**ScpX, Sterol carrier protein 2 in Drosophila melanogaster [Q9VJ43]**

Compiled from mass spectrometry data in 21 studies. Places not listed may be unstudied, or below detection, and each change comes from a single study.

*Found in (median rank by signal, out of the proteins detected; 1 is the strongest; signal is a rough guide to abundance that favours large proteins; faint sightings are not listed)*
- testis	rank 310 of 5700 (1 study)
- flight muscle	rank 240 of 2200 (1 study)
- larva	rank 570 of 5100 (2 studies, 330 to 810)
- prepupa	rank 760 of 6900 (1 study)
- head	rank 700 of 5300 (3 studies, 470 to 770)
- whole body	rank 580 of 3100 (3 studies, 540 to 1300)
- S2R+ cells	rank 900 of 4200 (1 study)
- trachea	rank 430 of 700 (1 study)
- embryo	rank 750 of 1600 (1 study)
- midgut	rank 950 of 1900 (2 studies, 300 to 1600)
- female reproductive tract	rank 1100 of 1700 (1 study)
- male accessory gland	rank 1000 of 1500 (1 study)

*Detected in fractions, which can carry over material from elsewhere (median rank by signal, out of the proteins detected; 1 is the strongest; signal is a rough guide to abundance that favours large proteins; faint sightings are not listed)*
- S2 cells, lipid droplets	rank 410 of 4100 (1 study)
- Kc167 cells, nucleus	rank 680 of 3600 (1 study)
- L2-4 cells, membranes	rank 740 of 3900 (1 study)
- L2-4 cells, soluble nuclear extract	rank 880 of 3800 (1 study)

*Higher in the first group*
- whole third instar Drosophila melanogaster larvae | heterozygous atg2 mutation vs mtDNA mutator alone | 1.6x (n=4)
- whole third instar Drosophila melanogaster larvae | heterozygous dilp1 mutation vs mtDNA mutator alone | 1.5x (n=4)

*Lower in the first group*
- dissected guts of adult female Drosophila melanogaster | P. entomophila infection (16 h) vs uninfected | 1.5x (n=5)

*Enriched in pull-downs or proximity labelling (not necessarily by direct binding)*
- NeutrAvidin pull-downs of biotinylated proteins from fat body of Drosophila melanogaster larvae 6 h after wing imaginal disc ablation | ER BirA*G3-ER vs cytosolic V5-TurboID labeling | 2x (n=3)

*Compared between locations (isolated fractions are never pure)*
- Drosophila melanogaster | jump muscle vs flight muscle | 1.4x lower (n=2)